Mus musculus Ski (Ski oncogene)

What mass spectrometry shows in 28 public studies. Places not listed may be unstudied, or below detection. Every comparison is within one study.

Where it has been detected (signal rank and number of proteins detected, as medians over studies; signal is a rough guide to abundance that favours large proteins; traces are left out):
late 2-cell embryo — no. 640 of 5200 (2 studies, 600 to 670)
late 1-cell embryo — no. 670 of 5200 (2 studies, 630 to 710)
MII oocytes — no. 690 of 5200 (3 studies, 580 to 720)
germinal vesicle oocytes — no. 690 of 3800 (2 studies, 630 to 750)
full-grown oocytes — no. 680 of 3200 (2 studies, 400 to 950)
oocytes — no. 580 of 2000 (7 studies, 340 to 1900)
4-cell embryo — no. 650 of 2000 (3 studies, 590 to 710)
8-cell embryo — no. 780 of 2400 (3 studies, 770 to 810)
2-cell embryo — no. 710 of 1800 (2 studies, 680 to 740)
metaphase II oocytes — no. 670 of 1600 (1 study)
morula — no. 820 of 2400 (4 studies, 620 to 1000)
1-cell embryo — no. 760 of 2000 (2 studies, 730 to 790)
mini-oocytes — no. 1800 of 6000 (1 study)
blastocyst — no. 2000 of 5100 (2 studies, 1800 to 2200)
tendon — no. 1400 of 2300 (1 study)
oocytes and preimplantation embryos — no. 1600 of 2600 (1 study)
striatum — no. 3000 of 7800 (1 study)
ML-1 cells — no. 4100 of 7000 (1 study)
astrocytes — no. 3900 of 6100 (1 study)
bone marrow inflammatory monocytes — no. 4200 of 6700 (1 study)
microglia — no. 4500 of 7400 (2 studies, 3600 to 5400)

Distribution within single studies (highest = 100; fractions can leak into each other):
late 2-cell embryo 100, 4-cell embryo 98, MII oocytes 94, 8-cell embryo 90, down to blastocyst 35

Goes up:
oocytes isolated from mouse ovaries | postnatal day 5 vs day 2 | 4.6× (n=6)
oocytes isolated from mouse ovaries | postnatal day 15 vs day 10 | 1.6× (n=6)

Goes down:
blastocysts from C57BL/6J female x PWK/PhJ male mice, cultured in vitro from 8-cell embryos vs full-grown oocytes of C57BL/6J female mice | blastocyst vs full-grown oocyte | 9.6× (n=2)
membrane fraction of bone marrow cells from INR leukemic mice co-cultured with bone marrow endothelial cells | Compound 27 Elovl1 inhibitor (7 days) vs vehicle | 9.9× (n=3)
immortalized adult-derived mouse microglial (IMG) cells | LPS (24 h) vs untreated, in wild type cells | 1.7× (n=3)
cultured primary mouse mast cells | IL-4 and IL-33 vs untreated | 1.6× (n=4)
cultured primary mouse mast cells | IgE, IL-4 and IL-33 vs untreated | 1.6× (n=4)
oocyte-like cells (mini-oocytes) induced in culture from mouse embryonic stem cells vs fully grown oocytes collected from ovaries of mice | 4F mini-oocytes (day 21) vs in vivo fully grown oocytes | 2.7× (n=3)
oocyte-like cells (mini-oocytes) induced in culture from mouse embryonic stem cells vs fully grown oocytes collected from ovaries of mice | 8F mini-oocytes (day 21) vs in vivo fully grown oocytes | 2.5× (n=3)
primary hepatocytes isolated from liver of adult male C57BL/6NTac mice and 2D-cultured vs liver of adult male C57BL/6NTac mice | 24 h 2D culture of primary hepatocytes vs whole liver | quantified only in Liver (n=8)

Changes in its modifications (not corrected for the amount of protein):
S340 phosphorylation (Q60698): hippocampus of adult male C57BL/6N mice | pilocarpine-induced status epilepticus vs mock treatment, both 4 h after, diazepam given to both | 1.6× lower (n=4)
S391 phosphorylation (Q60698): ULK1/ULK2 double knockout mouse embryonic fibroblasts | HBSS starvation (1 h) vs fed DMEM, in ULK1-re-expressing cells | 1.9× lower (n=5)